Title: Rattus norvegicus Pygl (Glycogen phosphorylase, liver form) [P09811]

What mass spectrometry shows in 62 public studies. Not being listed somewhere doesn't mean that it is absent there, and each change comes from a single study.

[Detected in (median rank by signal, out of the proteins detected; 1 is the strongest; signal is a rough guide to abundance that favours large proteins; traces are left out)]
muscle: #70 of 1400 (1 study)
primary hepatocytes: #88 of 2200 (1 study)
NR8383 macrophages: #94 of 1300 (1 study)
liver: #140 of 3000 (14 studies, middle half 98 to 210)
NR8383 cells: #200 of 3700 (2 studies, 100 to 300)
skeletal muscle: #190 of 1700 (1 study)
liver microtissues: #140 of 880 (1 study)
gastrocnemius muscle: #100 of 400 (1 study)
heart left ventricle: #500 of 3300 (3 studies, 150 to 1700)
cardiomyocyte-neuron co-culture: #470 of 2500 (1 study)
heart: #720 of 4500 (6 studies, 540 to 3900)
bronchoalveolar lavage fluid: #490 of 1100 (1 study)
neurointermediate lobe of pituitary: #1300 of 7400 (2 studies, 1100 to 1600)
spinal cord: #1300 of 5700 (4 studies, 550 to 2100)
biotube graft: #680 of 1600 (1 study)
thymus: #1100 of 3800 (1 study)
brain: #1000 of 3100 (4 studies, 420 to 1800)
lung: #1400 of 5100 (3 studies, 1100 to 3500)
spleen: #1000 of 2600 (1 study)
bone marrow mesenchymal stromal cells: #1900 of 7300 (1 study)
kidney: #1500 of 4000 (6 studies, 1200 to 3400)
INS-1 832/13 cells: #1500 of 3200 (1 study)
testis: #1500 of 2900 (1 study)
lateral septum: #1800 of 3800 (1 study)
frontal cortex: #2400 of 5800 (2 studies, 2400 to 2500)
kidney tubules: #2500 of 5900 (1 study)
nucleus accumbens: #2500 of 5900 (2 studies, 2500 to 2600)
PC12 cells: #1700 of 2700 (2 studies, 1100 to 2400)
left atrium: #2800 of 5600 (1 study)
right ventricle: #2800 of 5300 (1 study)
INS-1E cells: #4000 of 10000 (1 study)
right atrium: #3000 of 5700 (1 study)
left ventricle: #3000 of 5400 (1 study)
primitive heart tube: #3500 of 7100 (1 study)
glomerulus: #3500 of 6200 (1 study)
cultured neuronal cells: #3700 of 6300 (1 study)
heart primordium: #4100 of 7200 (1 study)
hippocampus: #5200 of 8900 (2 studies, 4700 to 5700)

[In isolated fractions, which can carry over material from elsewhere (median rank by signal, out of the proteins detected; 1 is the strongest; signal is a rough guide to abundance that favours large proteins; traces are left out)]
liver, microsomes: #77 of 5400 (1 study)
NR8383 macrophages, culture medium: #91 of 540 (1 study)
NR8383 cells, culture medium: #110 of 780 (1 study)
primary hepatocytes, culture medium: #110 of 720 (1 study)
INS-1E cells, cytoplasm: #2000 of 6800 (1 study)

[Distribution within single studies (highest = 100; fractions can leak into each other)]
liver 100, skeletal muscle 63, heart 18, kidney 6, down to brain 1
fractions of INS-1E cells: cytoplasm 100, whole 34, membranes 4

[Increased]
NHE6 knockout vs wild type — hippocampus of 8.5-month-old male rats — 1.9-fold (n=7)
3 h after oleic acid vs before treatment — lung tissue of rats — 1.8-fold (n=3)
Tbx18 transduction vs GFP transduction — neonatal rat ventricular myocytes in culture — 1.6-fold (n=5)
ATG5 knockout vs wild type — rat PC12 cells (total cell lysate) — 1.9-fold (n=3)
3D spheroid culture vs 2D monolayer culture — primary cells from DMBA-induced mammary tumours of female Wistar rats, expanded in culture — 1.6-fold (n=5)

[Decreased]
TNBS-induced ulcerative colitis vs untreated control — colon tissue of rats — 1.8-fold (n=3)
bile acid diet (1% w/w, 10 days) vs control diet — colonic epithelial cells isolated from male Wistar Munich rats — 1.4-fold (n=5)

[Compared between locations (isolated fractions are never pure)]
brain vs liver — Rattus norvegicus — 2.3-fold lower (n=3)
defect callus with scaffold vs contralateral bone, non-diabetic rats, 21 days — femoral bone tissue of rats — 1.7-fold lower (n=4)
defect callus with scaffold vs contralateral bone, diabetic rats, 21 days — femoral bone tissue of rats — 1.7-fold lower (n=4)
cytoplasm vs total lysate — Rattus norvegicus INS-1E cells — 2.1-fold higher (n=3)
membrane fraction vs total lysate — Rattus norvegicus INS-1E cells — 11-fold lower (n=3)
nucleus vs total lysate — Rattus norvegicus INS-1E cells — quantified only in total (n=3)
kidney vs liver — Rattus norvegicus — 9.4-fold lower (n=3)
liver vs brain — Rattus norvegicus — 72-fold higher (n=8, technical repeats)
skeletal muscle vs liver, both fresh frozen — Rattus norvegicus — 6.9-fold higher (n=4)
testis vs liver, both fresh frozen — Rattus norvegicus — 47-fold lower (n=4)
testis vs liver — Rattus norvegicus — 16-fold lower (n=3)